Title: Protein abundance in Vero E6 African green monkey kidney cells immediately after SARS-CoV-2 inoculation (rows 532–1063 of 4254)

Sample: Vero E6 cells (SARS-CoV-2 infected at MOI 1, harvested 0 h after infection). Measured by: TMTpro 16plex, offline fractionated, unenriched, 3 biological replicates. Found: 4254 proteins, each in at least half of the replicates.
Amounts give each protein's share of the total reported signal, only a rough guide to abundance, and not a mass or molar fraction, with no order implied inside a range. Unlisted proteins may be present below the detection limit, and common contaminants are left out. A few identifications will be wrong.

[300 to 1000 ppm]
- Large ribosomal subunit protein uL30 (A0A0D9QUU0)
- Protein kinase domain-containing protein (A0A0D9QUX4)
- LRRcap domain-containing protein (A0A0D9R0K9)
- Nucleolar RNA helicase 2 (A0A0D9R5V2)
- Ig-like domain-containing protein (A0A0D9REC3)
- Family with sequence similarity 98 member A (A0A0D9RHG5)
- AMP-binding domain-containing protein (A0A0D9RM87)
- Aldo_ket_red domain-containing protein (A0A0D9RN97)
- Elongation factor 1-alpha (A0A0D9RNJ1)
- Argininosuccinate synthase (A0A0D9RQG6)
- Small nuclear ribonucleoprotein G (A0A0D9RRK9)
- Midasin (A0A0D9RXI5)
- J domain-containing protein (A0A0D9S815)
- Aldo_ket_red domain-containing protein (A0A0D9S8E0)
- Actin-related protein 2/3 complex subunit 3 (A0A0D9S944)
- Protein kinase domain-containing protein (A0A0D9S9G5)
- Coiled-coil_56 domain-containing protein (A0A0D9S9W1)
- Large ribosomal subunit protein uL29 (A0A0D9SA63)
- Prefoldin subunit 3 (A0A0D9SAI1)
- Tubulin-specific chaperone A (A0A0D9SAW4)
- UBIQUITIN_CONJUGAT_2 domain-containing protein (A0A0D9SB66)
- ATP synthase peripheral stalk subunit OSCP, mitochondrial (A0A0D9SDT2)
- Large ribosomal subunit protein eL39 (A0A0D9SEF9)
- ATP binding cassette subfamily E member 1 (ABCE1)
- Acetyl-CoA acyltransferase 2 (ACAA2)
- Apoptotic chromatin condensation inducer 1 (ACIN1)
- Acyl-CoA thioesterase 7 (ACOT7)
- Adenosine deaminase RNA specific (ADAR)
- AFG3 like matrix AAA peptidase subunit 2 (AFG3L2)
- Activator of HSP90 ATPase activity 1 (AHSA1)
- Adenylate kinase 2, mitochondrial (AK2)
- A-kinase anchoring protein 13 (AKAP13)
- Aldo-keto reductase family 1 member A1 (AKR1A1)
- Aldehyde dehydrogenase 7 family member A1 (ALDH7A1)
- AlkB homolog 5, RNA demethylase (ALKBH5)
- Alpha kinase 2 (ALPK2)
- Anoctamin (ANO10)
- Acidic nuclear phosphoprotein 32 family member B (ANP32B)
- AP complex subunit beta (AP1B1)
- AP-1 complex subunit gamma (AP1G1)
- RNA helicase aquarius (AQR)
- Coatomer subunit delta (ARCN1)
- Rho GTPase activating protein 17 (ARHGAP17)
- Actin-related protein 2/3 complex subunit 5 (ARPC5)
- Actin-related protein 2/3 complex subunit 5 (ARPC5L)
- Argininosuccinate lyase (ASL)
- Atlastin GTPase 3 (ATL3)
- ATP synthase peripheral stalk-membrane subunit b (ATP5PB)
- ATPase H+ transporting V1 subunit A (ATP6V1A)
- ATPase H+ transporting V1 subunit E1 (ATP6V1E1)
- Ataxin 2 like (ATXN2L)
- Bromodomain adjacent to zinc finger domain 1A (BAZ1A)
- BCAR1 scaffold protein, Cas family member (BCAR1)
- Protein-serine/threonine kinase (BCKDK)
- Biogenesis of ribosomes BRX1 (BRIX1)
- Transcription factor BTF3 (BTF3L4)
- BUD31 homolog (BUD31)
- Bystin like (BYSL)
- Chromosome 11 open reading frame 58 (C11orf58)
- Queuosine salvage protein (C9orf64)
- Caldesmon 1 (CALD1)
- Calmodulin 1 (CALM1)
- Calnexin (CANX)
- Calpain 2 (CAPN2)
- CASC3 exon junction complex subunit (CASC3)
- Caspase 3 (CASP3)
- Coiled-coil and C2 domain containing 1A (CC2D1A)
- Cell cycle and apoptosis regulator 2 (CCAR2)
- Coiled-coil domain containing 124 (CCDC124)
- Cyclin B1 (CCNB1)
- CD2 associated protein (CD2AP)
- Cadherin 6 (CDH6)
- Cyclin dependent kinase 7 (CDK7)
- CDV3 homolog (CDV3)
- Charged multivesicular body protein 2A (CHMP2A)
- Charged multivesicular body protein 7 (CHMP7)
- Cold inducible RNA binding protein (CIRBP)
- Cytoskeleton associated protein 5 (CKAP5)
- CLIP-associating protein 1 (CLASP2)
- Clathrin interactor 1 (CLINT1)
- CAP-Gly domain containing linker protein 1 (CLIP1)
- CCR4-NOT transcription complex subunit 1 (CNOT1)
- Coatomer subunit beta (COPB1)
- COP9 signalosome subunit 4 (COPS4)
- Carnitine palmitoyltransferase 2 (CPT2)
- Cysteine rich protein 2 (CRIP2)
- Cold shock domain containing E1 (CSDE1)
- DUF1716 domain-containing protein (CTNNBL1)
- Cullin 4A (CUL4A)
- Aspartyl-tRNA synthetase (DARS)
- Drebrin 1 (DBN1)
- Drebrin like (DBNL)
- DDB1 and CUL4 associated factor 13 (DCAF13)
- Dynactin subunit 2 (DCTN2)
- DCN1-like protein (DCUN1D1)
- Dicarbonyl and L-xylulose reductase (DCXR)
- Damage specific DNA binding protein 1 (DDB1)
- DEAD-box helicase 27 (DDX27)
- DEAD-box helicase 3 X-linked (DDX3X)
- DEAD-box helicase 42 (DDX42)
- DExD-box helicase 50 (DDX50)
- DExD-box helicase 52 (DDX52)
- Dihydrolipoamide S-succinyltransferase (DLST)
- DnaJ heat shock protein family (Hsp40) member B12 (DNAJB12)
- DnaJ homolog subfamily C member 10 (DNAJC10)
- DnaJ heat shock protein family (Hsp40) member C2 (DNAJC2)
- DnaJ heat shock protein family (Hsp40) member C9 (DNAJC9)
- Deoxynucleotidyltransferase terminal interacting protein 2 (DNTTIP2)
- Developmentally regulated GTP binding protein 2 (DRG2)
- Dynein cytoplasmic 2 heavy chain 1 (DYNC2H1)
- EBNA1 binding protein 2 (EBNA1BP2)
- EH domain containing 4 (EHD4)
- Eukaryotic translation initiation factor 2 subunit alpha (EIF2S1)
- Eukaryotic translation initiation factor 3 subunit B (EIF3B)
- Eukaryotic translation initiation factor 3 subunit I (EIF3I)
- Eukaryotic translation initiation factor 3 subunit L (EIF3L)
- Elongator complex protein 1 (ELP1)
- EMG1 N1-specific pseudouridine methyltransferase (EMG1)
- ENAH actin regulator (ENAH)
- Erythrocyte membrane protein band 4.1 like 1 (EPB41L1)
- EPH receptor A2 (EPHA2)
- Epsin 1 (EPN1)
- Endoplasmic reticulum protein 44 (ERP44)
- ESF1 nucleolar pre-rRNA processing protein homolog (ESF1)
- Extended synaptotagmin 1 (ESYT1)
- Electron transfer flavoprotein subunit beta (ETFB)
- Exocyst complex component (EXOC6B)
- Family with sequence similarity 136 member A (FAM136A)
- Family with sequence similarity 98 member B (FAM98B)
- Phenylalanyl-tRNA synthetase subunit alpha (FARSA)
- Fibrillarin (FBL)
- Peptidylprolyl isomerase (FKBP10)
- Peptidylprolyl isomerase (FKBP2)
- Flotillin (FLOT1)
- Fascin (FSCN1)
- G3BP stress granule assembly factor 1 (G3BP1)
- Glucosidase II alpha subunit (GANAB)
- 1,4-alpha-glucan branching enzyme 1 (GBE1)
- Gem nuclear organelle associated protein 5 (GEMIN5)
- Golgin A2 (GOLGA2)
- Golgin A3 (GOLGA3)
- Golgi membrane protein 1 (GOLM1)
- Histone H2A (H2AFJ)
- Hydroxyacyl-CoA dehydrogenase trifunctional multienzyme complex subunit beta (HADHB)
- Heme binding protein 1 (HEBP1)
- Huntingtin interacting protein 1 related (HIP1R)
- Histone cluster 1 H1 family member d (HIST1H1D)
- Histone H2B (HIST1H2BJ)
- High mobility group nucleosomal binding domain 3 (HMGN3)
- Heterogeneous nuclear ribonucleoprotein A1 (HNRNPA1)
- Heterogeneous nuclear ribonucleoprotein A3 (HNRNPA3)
- Heterogeneous nuclear ribonucleoprotein L (HNRNPL)
- Heterogeneous nuclear ribonucleoprotein R (HNRNPR)
- Heterochromatin protein 1 binding protein 3 (HP1BP3)
- Heat shock protein family A (Hsp70) member 4 like (HSPA4L)
- Isoleucyl-tRNA synthetase 2, mitochondrial (IARS2)
- Insulin degrading enzyme (IDE)
- Insulin like growth factor 2 mRNA binding protein 2 (IGF2BP2)
- Interleukin enhancer binding factor 3 (ILF3)
- Inosine-5-monophosphate dehydrogenase (IMPDH)
- Importin 5 (IPO5)
- IST1 factor associated with ESCRT-III (IST1)
- Intersectin 1 (ITSN1)
- Kinesin family member 11 (KIF11)
- Kinesin family member 13B (KIF13B)
- Kinesin-like protein (KIF2A)
- Kinesin-like protein (KIF2C)
- Kinesin light chain 1 (KLC1)
- Lysine rich nucleolar protein 1 (KNOP1)
- KRR1 small subunit processome component (KRR1)
- Lactamase beta (LACTB)
- Laminin subunit beta 1 (LAMB1)
- Leucine aminopeptidase 3 (LAP3)
- Leucine zipper and EF-hand containing transmembrane protein 1 (LETM1)
- LIM and calponin homology domains 1 (LIMCH1)
- Protein lin-7 homolog (LIN7C)
- LIM domain 7 (LMO7)
- LSM14A mRNA processing body assembly factor (LSM14A)
- Leukotriene A(4) hydrolase (LTA4H)
- LUC7 like (LUC7L)
- LUC7 like 3 pre-mRNA splicing factor (LUC7L3)
- Leucine zipper protein 1 (LUZP1)
- Lysophospholipase 2 (LYPLA2)
- Mannose-6-phosphate receptor, cation dependent (M6PR)
- Mitotic arrest deficient 1 like 1 (MAD1L1)
- MAGE family member D2 (MAGED2)
- Alpha-mannosidase (MAN2B1)
- Microtubule associated protein 1B (MAP1B)
- Mitogen-activated protein kinase kinase kinase kinase 4 (MAP4K4)
- MAP7 domain containing 3 (MAP7D3)
- Microtubule associated protein RP/EB family member 1 (MAPRE1)
- DNA helicase (MCM3)
- DNA replication licensing factor MCM7 (MCM7)
- Malic enzyme (ME2)
- MORC family CW-type zinc finger 4 (MORC4)
- Mitochondrial rRNA methyltransferase 3 (MRM3)
- Mitochondrial ribosomal protein L28 (MRPL28)
- Mitochondrial ribosomal protein S5 (MRPS5)
- Metastasis associated 1 family member 2 (MTA2)
- Myosin IB (MYO1B)
- Myosin IC (MYO1C)
- N(alpha)-acetyltransferase 10, NatA catalytic subunit (NAA10)
- Nucleosome assembly protein 1 like 1 (NAP1L1)
- Condensin complex subunit 1 (NCAPD2)
- Nuclear cap binding subunit 3 (NCBP3)
- NADH dehydrogenase [ubiquinone] flavoprotein 1, mitochondrial (NDUFV1)
- Nuclear export mediator factor (NEMF)
- Niban apoptosis regulator 1 (NIBAN1)
- Nucleolar protein interacting with the FHA domain of MKI67 (NIFK)
- Nicotinamide nucleotide transhydrogenase (NNT)
- NOC2 like nucleolar associated transcriptional repressor (NOC2L)
- Nucleolar complex protein 3 homolog (NOC3L)
- Nucleolar protein 6 (NOL6)
- Nucleolar protein 9 (NOL9)
- Nucleolar protein 16 (NOP16)
- Nitric oxide synthase-interacting protein (NOSIP)
- Aminopeptidase (NPEPPS)
- NPL4 homolog, ubiquitin recognition factor (NPLOC4)
- NOP2/Sun RNA methyltransferase 2 (NSUN2)
- Cleavage and polyadenylation specificity factor subunit 5 (NUDT21)
- Nucleoporin 205 (NUP205)
- Nuclear pore complex protein Nup85 (NUP85)
- Nucleoporin 98 (NUP98)
- OCIA domain containing 1 (OCIAD1)
- O-GlcNAcase (OGA)
- OPA1 mitochondrial dynamin like GTPase (OPA1)
- OTU deubiquitinase with linear linkage specificity (OTULIN)
- Oxidative stress responsive kinase 1 (OXSR1)
- Prolyl 4-hydroxylase subunit alpha 1 (P4HA1)
- Prefoldin subunit 6 (PFDN6)
- Phosphoglucomutase 2 (PGM2)
- Progesterone receptor membrane component 1 (PGRMC1)
- Pleckstrin homology like domain family B member 2 (PHLDB2)
- Phosphatidylinositol 4-kinase type 2 alpha (PI4K2A)
- Protein kinase N2 (PKN2)
- Perilipin (PLIN3)
- Serine/threonine-protein kinase PLK (PLK1)
- Procollagen-lysine,2-oxoglutarate 5-dioxygenase 3 (PLOD3)
- Plastin 3 (PLS3)
- Pinin, desmosome associated protein (PNN)
- DNA-directed RNA polymerase subunit beta (POLR1B)
- DNA-directed RNA polymerase subunit (POLR2A)
- DNA-directed RNA polymerase subunit beta (POLR2B)
- Peptidyl-prolyl cis-trans isomerase (PPIH)
- Serine/threonine-protein phosphatase (PPP1CA)
- Protein phosphatase 2 scaffold subunit Aalpha (PPP2R1A)
- Non-specific serine/threonine protein kinase (PRKAA1)
- Protein kinase C (PRKCA)
- Pre-mRNA processing factor 19 (PRPF19)
- Pre-mRNA processing factor 31 (PRPF31)
- Pre-mRNA processing factor 40 homolog A (PRPF40A)
- Pre-mRNA processing factor 4B (PRPF4B)
- PC4 and SFRS1 interacting protein 1 (PSIP1)
- Proteasome 26S subunit, ATPase 2 (PSMC2)
- Proteasome 26S subunit, ATPase 4 (PSMC4)
- Paraspeckle component 1 (PSPC1)
- Tyrosine-protein phosphatase non-receptor type (PTPN11)
- Protein tyrosine phosphatase non-receptor type 2 (PTPN2)
- Pumilio RNA binding family member 3 (PUM3)
- RAB11 family interacting protein 1 (RAB11FIP1)
- Rac family small GTPase 1 (RAC1)
- Ribonucleic acid export 1 (RAE1)
- RAS like proto-oncogene A (RALA)
- GTP-binding nuclear protein Ran (RAN)
- Uncharacterized protein (RAP1B)
- RIC8 guanine nucleotide exchange factor A (RIC8A)
- E3 ubiquitin protein ligase (RNF40)
- Ribonuclease/angiogenin inhibitor 1 (RNH1)
- Ribosomal protein (RPL10A)
- 60S acidic ribosomal protein P0 (RPLP0)
- Dolichyl-diphosphooligosaccharide--protein glycosyltransferase subunit 1 (RPN1)
- Dolichyl-diphosphooligosaccharide--protein glycosyltransferase subunit 2 (RPN2)
- Ribosomal protein S6 kinase (RPS6KA3)
- 40S ribosomal protein SA (RPSA)
- Ribosomal RNA processing 12 homolog (RRP12)
- Ras suppressor protein 1 (RSU1)
- Secretory carrier-associated membrane protein (SCAMP3)
- Sec1 family domain containing 1 (SCFD1)
- Scinderin (SCIN)
- Scribble planar cell polarity protein (SCRIB)
- SEC22 homolog B, vesicle trafficking protein (gene/pseudogene) (SEC22B)
- Protein transport protein SEC23 (SEC23A)
- SEC23 interacting protein (SEC23IP)
- SEC62 homolog, preprotein translocation factor (SEC62)
- Septin 9 (SEPTIN9)
- Splicing factor 3b subunit 2 (SF3B2)
- SH3 domain containing GRB2 like, endophilin B2 (SH3GLB2)
- Serine hydroxymethyltransferase (SHMT2)
- SRA stem-loop interacting RNA binding protein (SLIRP)
- SWI/SNF related, matrix associated, actin dependent regulator of chromatin, subfamily a, member 1 (SMARCA1)
- SWI/SNF related, matrix associated, actin dependent regulator of chromatin subfamily c member 2 (SMARCC2)
- Structural maintenance of chromosomes flexible hinge domain containing 1 (SMCHD1)
- Sorting nexin 1 (SNX1)
- Sorting nexin 6 (SNX6)
- Sorting nexin 8 (SNX8)
- Sperm associated antigen 9 (SPAG9)
- S1 RNA binding domain 1 (SRBD1)
- Signal recognition particle 54 kDa protein (SRP54)
- Serine/arginine repetitive matrix 2 (SRRM2)
- Serine and arginine rich splicing factor 2 (SRSF2)
- Serine and arginine rich splicing factor 5 (SRSF5)
- Serine and arginine rich splicing factor 6 (SRSF6)
- Suppression of tumorigenicity 5 (ST5)
- Stromal antigen 2 (STAG2)
- Stomatin like 2 (STOML2)
- STIP1 homology and U-box containing protein 1 (STUB1)
- Syntaxin 5 (STX5)
- Sad1 and UNC84 domain containing 1 (SUN1)
- Sad1 and UNC84 domain containing 2 (SUN2)
- Transcription elongation factor SPT4 (SUPT4H1)
- Suv3 like RNA helicase (SUPV3L1)
- HP domain-containing protein (SVIL)
- Switching B cell complex subunit SWAP70 (SWAP70)
- Spectrin repeat containing nuclear envelope protein 1 (SYNE1)
- Transducin beta like 3 (TBL3)
- Transforming growth factor beta regulator 4 (TBRG4)
- Transglutaminase 2 (TGM2)
- THO complex 3 (THOC3)
- THO complex 5 (THOC5)
- Thimet oligopeptidase 1 (THOP1)
- Calcium load-activated calcium channel (TMCO1)
- Transmembrane protein 214 (TMEM214)
- Thymopoietin (TMPO)
- Tankyrase 1 binding protein 1 (TNKS1BP1)
- Tensin 3 (TNS3)
- Translocase of outer mitochondrial membrane 70 (TOMM70)
- DNA topoisomerase 2 (TOP2B)
- TPD52 like 2 (TPD52L2)
- Tumor protein, translationally-controlled 1 (TPT1)
- Trio Rho guanine nucleotide exchange factor (TRIO)
- TRIO and F-actin binding protein (TRIOBP)
- Thyroid hormone receptor interactor 10 (TRIP10)
- Thyroid hormone receptor interactor 12 (TRIP12)
- Thyroid hormone receptor interactor 13 (TRIP13)
- Translin associated factor X (TSNAX)
- Taxilin alpha (TXLNA)
- Thioredoxin domain containing 5 (TXNDC5)
- Thioredoxin reductase 1 (TXNRD1)
- Ubiquitin conjugating enzyme E2 D1 (UBE2D1)
- Ubiquitin protein ligase E3 component n-recognin 4 (UBR4)
- UTP--glucose-1-phosphate uridylyltransferase (UGP2)
- Ubiquitin like with PHD and ring finger domains 1 (UHRF1)
- Ubiquinol-cytochrome c reductase core protein 2 (UQCRC2)
- Cytochrome b-c1 complex subunit Rieske, mitochondrial (UQCRFS1)
- UTP14A small subunit processome component (UTP14A)
- Vesicle associated membrane protein 3 (VAMP3)
- Vasodilator stimulated phosphoprotein (VASP)
- Tryptophanyl-tRNA synthetase (WARS)
- WD repeat domain 1 (WDR1)
- WD repeat domain 3 (WDR3)
- WD repeat domain 70 (WDR70)
- 14_3_3 domain-containing protein (YWHAZ)

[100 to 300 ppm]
- UBIQUITIN_CONJUGAT_2 domain-containing protein (A0A0D9QUP1)
- ATP synthase subunit d, mitochondrial (A0A0D9QXA1)
- Protein kinase domain-containing protein (A0A0D9RDK2)
- Pyruvate kinase (A0A0D9RMR7)
- DiGeorge syndrome critical region gene 6 (A0A0D9RNU0)
- Eukaryotic translation initiation factor 4E binding protein 1 (A0A0D9RSJ9)
- Large ribosomal subunit protein bL19m (A0A0D9RTH6)
- Ribosomal_L6e_N domain-containing protein (A0A0D9S3W7)
- Transcription termination factor 2 (A0A0D9S640)
- Protein kinase domain-containing protein (A0A0D9S8X0)
- Prothymosin alpha (A0A0D9S965)
- Acyl-CoA dehydrogenase medium chain (ACADM)
- M20_dimer domain-containing protein (ACY1)
- S-(hydroxymethyl)glutathione dehydrogenase (ADH5)
- AT-hook containing transcription factor 1 (AHCTF1)
- Aldehyde dehydrogenase 18 family member A1 (ALDH18A1)
- ANK_REP_REGION domain-containing protein (ANKHD1)
- AP-3 complex subunit delta (AP3D1)
- NAD(P)H-hydrate epimerase (APOA1BP)
- ADP ribosylation factor GTPase activating protein 2 (ARFGAP2)
- ADP ribosylation factor guanine nucleotide exchange factor 2 (ARFGEF2)
- Arginine and glutamate rich 1 (ARGLU1)
- Rho guanine nucleotide exchange factor 1 (ARHGEF1)
- Rho/Rac guanine nucleotide exchange factor 2 (ARHGEF2)
- Asparagine synthetase [glutamine-hydrolyzing] (ASNS)
- Aspartate beta-hydroxylase (ASPH)
- ATP synthase subunit gamma (ATP5F1C)
- V-type proton ATPase subunit a (ATP6V0A1)
- V-type proton ATPase subunit C (ATP6V1C1)
- BCAS2 pre-mRNA processing factor (BCAS2)
- BCL2 associated transcription factor 1 (BCLAF1)
- Ribosome biogenesis protein BOP1 (BOP1)
- Chromosome 9 open reading frame 78 (C9orf78)
- Adenylyl cyclase-associated protein (CAP1)
- Caveolin (CAV1)
- Cell division cycle and apoptosis regulator 1 (CCAR1)
- Coiled-coil domain containing 127 (CCDC127)
- CCAAT enhancer binding protein zeta (CEBPZ)
- Centromere protein V (CENPV)
- Chromodomain-helicase-DNA-binding protein 4 (CHD4)
- ClpB homolog, mitochondrial AAA ATPase chaperonin (CLPB)
- Carnosine dipeptidase 2 (CNDP2)
- Calponin (CNN1)
- Collagen type VI alpha 2 chain (COL6A2)
- Coatomer subunit gamma (COPG1)
- Cytochrome c oxidase assembly factor COX16 (COX16)
- Crystallin beta-gamma domain containing 1 (CRYBG1)
- Citrate synthase (CS)
- CWC22 spliceosome associated protein homolog (CWC22)
- NADH-cytochrome b5 reductase (CYB5R3)
- Aspartyl-tRNA synthetase 2, mitochondrial (DARS2)
- Dimethylarginine dimethylaminohydrolase 2 (DDAH2)
- DEAH-box helicase 36 (DHX36)
- DEAH-box helicase 37 (DHX37)
- Dedicator of cytokinesis 7 (DOCK7)
- Enoyl-CoA hydratase domain containing 3 (ECHDC3)
- Enoyl-CoA hydratase, short chain 1 (ECHS1)
- Eukaryotic translation initiation factor 3 subunit K (EIF3K)
- Eukaryotic translation initiation factor 4A1 (EIF4A1)
- Eukaryotic translation initiation factor 4E family member 2 (EIF4E2)
- EPM2A interacting protein 1 (EPM2AIP1)
- Epidermal growth factor receptor pathway substrate 15 like 1 (EPS15L1)
- Enhancer of rudimentary homolog (ERH)
- Fumarylacetoacetate hydrolase domain containing 1 (FAHD1)
- Phenylalanyl-tRNA synthetase subunit beta (FARSB)
- Peptidylprolyl isomerase (FKBP5)
- Flotillin (FLOT2)
- FERM domain containing 8 (FRMD8)
- Far upstream element binding protein 1 (FUBP1)
- FUS RNA binding protein (FUS)
- FMR1 autosomal homolog 1 (FXR1)
- FYVE and coiled-coil domain containing 1 (FYCO1)
- Forty-two-three domain containing 1 (FYTTD1)
- GIPC PDZ domain containing family member 1 (GIPC1)
- Glycine cleavage system P protein (GLDC)
- General transcription factor IIB (GTF2B)
- General transcription factor IIE subunit 1 (GTF2E1)
- Hepatocyte growth factor-regulated tyrosine kinase substrate (HGS)
- Hyaluronan mediated motility receptor (HMMR)
- Heat shock protein family A (Hsp70) member 2 (HSPA2)
- Interferon gamma inducible protein 16 (IFI16)
- Integrin linked kinase (ILK)
- Pre-mRNA-splicing factor ISY1 homolog (ISY1)
- Isovaleryl-CoA dehydrogenase (IVD)
- Jupiter microtubule associated homolog 1 (JPT1)
- Kinesin-like protein (KIF3B)
- Lamin B receptor (LBR)
- U6 snRNA-associated Sm-like protein LSm4 (LSM4)
- Mitogen-activated protein kinase kinase 2 (MAP2K2)
- Mitogen-activated protein kinase (MAPK3)
- S-adenosylmethionine synthase (MAT2A)
- Malate dehydrogenase 2 (MDH2)
- Mannosyl-oligosaccharide glucosidase (MOGS)
- Mov10 RISC complex RNA helicase (MOV10)
- Multiple PDZ domain crumbs cell polarity complex component (MPDZ)
- Double-strand break repair protein (MRE11)
- DNA mismatch repair protein (MSH2)
- Myosin heavy chain 14 (MYH14)
- Nucleolar protein 12 (NOL12)
- N-ethylmaleimide sensitive factor, vesicle fusing ATPase (NSF)
- NOP2/Sun RNA methyltransferase 5 (NSUN5)
- Nucleoporin NUP53 (NUP35)
- 2-5-oligoadenylate synthetase 3 (OAS3)
- Ubiquitin thioesterase (OTUB1)
- Pyruvate carboxylase (PC)
- Protein disulfide isomerase family A member 6 (PDIA6)
- ATP-dependent 6-phosphofructokinase (PFKL)
- ATP-dependent 6-phosphofructokinase (PFKM)
- Profilin (PFN1)
- Phosphogluconate dehydrogenase (PGD)
- Progesterone receptor membrane component 2 (PGRMC2)
- PHD finger protein 5A (PHF5A)
- Phosphoinositide-3-kinase regulatory subunit 4 (PIK3R4)
- Plexin B2 (PLXNB2)
- Protein phosphatase, Mg2+/Mn2+ dependent 1G (PPM1G)
- Polyglutamine binding protein 1 (PQBP1)
- Peroxiredoxin (PRDX5)
- Protein kinase cAMP-dependent type I regulatory subunit alpha (PRKAR1A)
- Phosphoribosyl pyrophosphate synthetase 2 (PRPS2)
- Proteasome 26S subunit, ATPase 5 (PSMC5)
- 26S proteasome non-ATPase regulatory subunit 1 (PSMD1)
- Proteasome 26S subunit, non-ATPase 10 (PSMD10)
- Proteasome 26S subunit, non-ATPase 3 (PSMD3)
- Proteasome 26S subunit, non-ATPase 5 (PSMD5)
- Proteasome activator subunit 2 (PSME2)
- Polypyrimidine tract binding protein 3 (PTBP3)
- PPR_long domain-containing protein (PTCD1)
- Poly(U) binding splicing factor 60 (PUF60)
- Pseudouridine synthase 1 (PUS1)
- Glutaminyl-tRNA synthetase (QARS)
- RAB5C, member RAS oncogene family (RAB5C)
- RAB6A, member RAS oncogene family (RAB6A)
- RAD23 homolog A, nucleotide excision repair protein (RAD23A)
- RNA binding motif protein 10 (RBM10)
- RNA binding motif protein 17 (RBM17)
- RNA binding motif protein 28 (RBM28)
- Reticulocalbin 1 (RCN1)
- Replication timing regulatory factor 1 (RIF1)
- Ribosomal_S10 domain-containing protein (RPS20)
- 40S ribosomal protein S24 (RPS24)
- Ribosomal RNA processing 9, U3 small nucleolar RNA binding protein (RRP9)
- RuvB-like helicase (RUVBL1)
- SR-related CTD associated factor 1 (SCAF1)
- SR-related CTD associated factor 11 (SCAF11)
- Stromal cell derived factor 2 (SDF2)
- Protein transport protein SEC23 (SEC23B)
- Protein-histidine N-methyltransferase (SETD3)
- Solute carrier family 25 member 24 (SLC25A24)
- Solute carrier family 25 member 4 (SLC25A4)
- Solute carrier family 30 member 9 (SLC30A9)
- Anion exchange protein (SLC4A2)
- Sarcolemma associated protein (SLMAP)
- Structural maintenance of chromosomes 6 (SMC6)
- Serine and arginine rich splicing factor 3 (SRSF3)
- Serine and arginine rich splicing factor 4 (SRSF4)
- Small RNA binding exonuclease protection factor La (SSB)
- Staufen double-stranded RNA binding protein 1 (STAU1)
- Stromal interaction molecule 1 (STIM1)
- STT3 oligosaccharyltransferase complex catalytic subunit B (STT3B)
- TBC1 domain family member 13 (TBC1D13)
- rRNA adenine N(6)-methyltransferase (TFB2M)
- Transmembrane p24 trafficking protein 4 (TMED4)
- Transportin 1 (TNPO1)
- Tumor protein p53 binding protein 2 (TP53BP2)
- Tropomyosin 4 (TPM4)
- Elongation factor Ts, mitochondrial (TSFM)
- Tubulin gamma chain (TUBG1)
- Unc-45 myosin chaperone A (UNC45A)
- UPF1 RNA helicase and ATPase (UPF1)
- UTP3 small subunit processome component (UTP3)
- UTP6 small subunit processome component (UTP6)
- vesicle-fusing ATPase (VPS4A)
- Vacuolar protein sorting 4 homolog B (VPS4B)
- VPS50 subunit of EARP/GARPII complex (VPS50)
- VPS53 subunit of GARP complex (VPS53)
- WASH complex subunit 4 (WASHC4)
- WD repeat domain 36 (WDR36)
- XPA binding protein 2 (XAB2)
- Exportin 7 (XPO7)
- Exportin-T (XPOT)